**Phosphoproteome of rat L6 myotubes treated with the phorbol ester TPA**

Rat L6 myotubes were treated with 12-O-tetradecanoylphorbol-13-acetate (TPA), a phorbol ester that mimics diacylglycerol and directly activates conventional and novel protein kinase C (PKC) isoforms, which are engaged during muscle contraction. Phosphopeptides from whole-cell lysates were compared with untreated myotubes by label-free mass spectrometry.

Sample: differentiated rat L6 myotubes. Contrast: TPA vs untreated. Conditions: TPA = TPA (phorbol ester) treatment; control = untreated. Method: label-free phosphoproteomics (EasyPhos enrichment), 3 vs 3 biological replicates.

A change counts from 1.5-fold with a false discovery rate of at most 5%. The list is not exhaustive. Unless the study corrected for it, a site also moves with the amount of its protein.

Of 7111 phosphorylation sites compared, 141 were higher and 29 lower in “TPA” than in “control”.

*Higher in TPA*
  Ehd4 S15 [Q8R3Z7] — 58×
  Zeb1 S678 [Q62947] — 47×
  Ebf1 T156 [Q63398] — 46×
  Septin9 S67 [Q9QZR6] — 31×
  Ahnak2 S4774 [F1LUD3] — 30×
  Itga6 S1064 [G3V667] — 29×
  Fyn S25 [Q62844] — 29×
  Ahnak S5390 [A0A0G2JUA5] — 28×
  Prkca S13 [P05696] — 26×
  Xpr1 S644 and/or S646 [A0A0G2JXZ7] — 24×
  Septin9 S42 [Q9QZR6] — 21×
  Marcksl1 S101 [Q9EPH2] — 20×
  Marcksl1 S104 [Q9EPH2] — 18×
  Lpar1 S341 [P61794] — 17×
  Tagln S181 [P31232] — 16×
  Dcun1d3 S17 [Q4V8B2] — 16×
  Cavin1 T304 [P85125] — 15×
  Septin7 S422 [Q9WVC0] — 15×
  Nfix S268 [F2Z3R4] — 14×
  Marcks S160 [P30009] — 14×
  Marcks S156 [P30009] — 13×
  Ahnak S2639 [A0A0G2JUA5] — 13×
  Palm2 S125 [D4A4D8] — 13×
  Ahnak S5347 [A0A0G2JUA5] — 12×
  Cavin4 S257 [B1PRL5] — 12×
  Exoc1 S476 [F1LQN9] — 12×
  Cdkn2aip S124 [Q5U2X0] — 11×
  Pip5k1a S457 [D3ZSI8] — 11×
  Cavin1 S302 [P85125] — 11×
  Tom1l2 S394 [A0A0G2K9L2] — 10×
  Ehbp1l1 S402 [A0A0G2K6R8] — 10×
  Tom1 S376 [Q5XI21] — 10×
  CEFIP S764 [M0RD54] — 9.9×
  Srrm2 S475 [A0A0G2K2M9] — 9.6×
  Vamp3 S15 [P63025] — 9.2×
  Kcnn3 S168 [P70605] — 9.2×
  Ahnak2 S2030 [F1LUD3] — 9×
  Mapk1 T183 [P63086] — 9×
  Naca S1249 [M0R9L0] — 8.8×
  Wdr37 S24 [D3ZQ02] — 8.6×
  Mapk1 Y185 [P63086] — 8.5×
  Eif4h S24 [Q5XI72] — 8.4×
  Marcks S163 [P30009] — 7.8×
  Tbc1d10b S647 [D3ZSY8] — 7.6×
  Akap13 S1860 [F1M3G7] — 7.6×
  Ppfibp1 S589 [A0A0G2K781] — 7.2×
  Nfix S265 [F2Z3R4] — 7.1×
  Phldb2 S347 [D3ZTL3] — 7×
  Phldb2 S344 [D3ZTL3] — 7×
  Srp19 S135 [B2RZ66] — 6.8×
  Tiam1 S29 and/or S33 [D3ZWV8] — 6.7×
  Cdc42ep4 S11 [B1WC33] — 6.7×
  Ppp2r5a S38 [D3ZDI7] — 6.6×
  Tns1 S1089 [F1LN42] — 6.5×
  Pdap1 S178 [Q62785] — 6.5×
  Ahnak2 S345 [F1LUD3] — 6.4×
  Ahnak S5172 [A0A0G2JUA5] — 6.2×
  Tagln S186 [P31232] — 6.2×
  Wdr37 S20 [D3ZQ02] — 6.2×
  Ccdc8 S226 [P62521] — 6.1×
  Cnp S9 [P13233] — 6×
  Marcks S138 [P30009] — 5.9×
  Hdgf S107 [Q8VHK7] — 5.9×
  Ahnak S2641 [A0A0G2JUA5] — 5.8×
  Eef2k S18 [P70531] — 5.6×
  Cavin1 S120 [P85125] — 5.5×
  Zdhhc5 S415 [Q2THW7] — 5.5×
  Akap13 S770 [F1M3G7] — 5.3×
  Snx18 S190 [D3ZZ38] — 5.1×
  Ube4b S78 [F1M8V2] — 4.7×
  Ybx1/Ybx3 S100 [P62961] — 4.7×
  Rapgef2 S933 [F1M386] — 4.7×
  Frs2 S327 [D4A244] — 4.7×
  Smtn S806 [D4ABA5] — 4.6×
  Mtss2 S587 [D4A3S6] — 4.6×
  Scarf2 S488 [D3ZBQ5] — 4.6×
  Flnc S2625 [D3ZHA0] — 4.6×
  CEFIP S517 [M0RD54] — 4.5×
  CEFIP T515 [M0RD54] — 4.5×
  Epb41l1 S510 [Q9WTP0] — 4.5×
  Hectd1 S1384 [D3ZLS5] — 4.4×
  Sbf1 S1047 [M0RAP5] — 4.4×
  CEFIP S514 [M0RD54] — 4.4×
  Rai14 T297 [Q5U312] — 4.3×
  Amot S694 [D4A9Q2] — 4.3×
  Dhx29 S27 [D3ZHW0] — 4.1×
  Scarf2 S483 [D3ZBQ5] — 4.1×
  Ahnak S136 [A0A0G2JUA5] — 3.9×
  Yap1 S363 [Q2EJA0] — 3.8×
  Plcb3 S535 [Q99JE6] — 3.8×
  Tmem38b S253 [Q68FV1] — 3.7×
  Mtss2 S564 [D4A3S6] — 3.7×
  Ehbp1l1 S1443 [A0A0G2K6R8] — 3.7×
  Pacs2 S395 [D3ZJG4] — 3.7×
  Nav3 S1354 [A0A0G2JZB7] — 3.5×
  Arfgef1 S1076 [D4A631] — 3.5×
  Dock7 S440 [A0A0G2K3H2] — 3.3×
  Sec22b S137 [Q4KM74] — 3.2×
  Atp7a S1455 and/or S1458 [P70705] — 3.2×
  Iqsec1 S107 [A0A0G2JUG7] — 3.1×
  Cavin1 S169 [P85125] — 3×
  C2cd5 S293 [D4A5B3] — 3×
  Kcnq5 S562 [F1LSD6] — 2.9×
  Ahnak T5384 [A0A0G2JUA5] — 2.9×
  Epb41l2 S639 [D3ZM69] — 2.8×
  Kif5b S945 [Q2PQA9] — 2.8×
  Prkaa1 S496 [P54645] — 2.8×
  Cirbp S150 [P60825] — 2.7×
  Septin9 S71 [Q9QZR6] — 2.7×
  Baiap2l1 Y274 [Q3KR97] — 2.7×
  Ppp1r12b S834 [D3ZIC4] — 2.7×
  Dbndd2 S120 [Q331S7] — 2.7×
  Rasa3 S809 [Q9QYJ2] — 2.6×
  Fyn S21 [Q62844] — 2.6×
  Ccs S267 [Q9JK72] — 2.6×
  Tmem63b S114 [D4A105] — 2.6×
  Gab2 S282 [Q9EQH1] — 2.6×
  Sos1 S1123 [D4A3T0] — 2.5×
  Pcnp S158 [Q7TP40] — 2.5×
  Rhbdf1 T80 [Q499S9] — 2.4×
  Gab2 S211 [Q9EQH1] — 2.4×
  Dbndd2 S117 [Q331S7] — 2.4×
  Macf1 S5009 [D3ZHV2] — 2.4×
  Sos1 S1120 [D4A3T0] — 2.4×
  Dennd2b S585 [D4A9H6] — 2.4×
  Ahnak S5302 [A0A0G2JUA5] — 2.3×
  Yap1 S366 [Q2EJA0] — 2.3×
  Terf2 S321 [D3ZJF7] — 2.2×
  Ensa S109 [P60841] — 2.2×
  Clns1a S194 [Q04753] — 2.2×
  Osbpl11 S183 [B5DF74] — 2×
  Asb2 S72 and/or S76 [Q5U2S6] — 2×
  Arhgef6 S640 [Q5XXR3] — 2×
  Srp14 S45 [B2RYW7] — 2×
  Wwc3 S401 [M0R8P6] — 2×
  Prkd1 S407 [Q9WTQ1] — 1.9×
  Prkd1 S403 [Q9WTQ1] — 1.9×
  Cttnbp2nl S481 [D4A8X8] — 1.9×
  Taok3 S359 [Q53UA7] — 1.9×
  Arhgef6 S680 [Q5XXR3] — 1.9×
  Itgb1bp1 S41 [B5DFL3] — 1.8×

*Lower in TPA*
  Tns1 S982 [F1LN42] — 17×
  Myo10 S961 and/or S964 [D3ZJP6] — 16×
  Tns1 S985 [F1LN42] — 16×
  Tns1 S971 [F1LN42] — 15×
  Npm3 S154 [D3ZYK9] — 14×
  Cobl S291 [D3ZUI5] — 7.7×
  Ptpn21 S588 [Q62728] — 7.5×
  Tmf1 S335 [A0A0G2JZ48] — 7×
  Srrm2 S887 [A0A0G2K2M9] — 6.7×
  Lrrfip2 S128 [Q4V7E8] — 5.6×
  Dock7 S1421 [A0A0G2K3H2] — 5.2×
  Septin9 S41 [Q9QZR6] — 4.9×
  Ulk1 S715 [D3ZMG0] — 4.2×
  Nes T389 [P21263] — 3.7×
  Dcaf8 S124 [Q5U2M6] — 3.5×
  Nolc1 T612 and/or T615 [P41777] — 3.4×
  Nav1 S1039 [D4A5I4] — 3×
  Rbbp6 S1704 [G3V953] — 2.7×
  Ccdc88a S1343 [D3ZYD7] — 2.6×
  Mtmr2 S49 [D3ZA31] — 2.5×
  Ppfia1 S665 [D3ZZ81] — 2.4×
  Dbn1 T392 [Q07266] — 2.2×
  Tpx2 S121 and/or S125 [D3ZA78] — 2.2×
  Dennd6a S16 [D4A544] — 2×
  Psma3 S250 [P18422] — 2×
  Ablim3 S412 [F1M8U2] — 1.8×
  Pip4p2 T22 [Q4V888] — 1.8×
  Cep170 S253 [D3ZET9] — 1.7×
  Prrc2b S1152 [D3ZZ51] — 1.7×

Well-known PKC substrates are among the increases, including MARCKS and MARCKS-related protein, along with PKC alpha itself, the caveolae proteins cavin-1 and cavin-4, and several septins. Tensin-1 lost phosphorylation at S971, S982 and S985.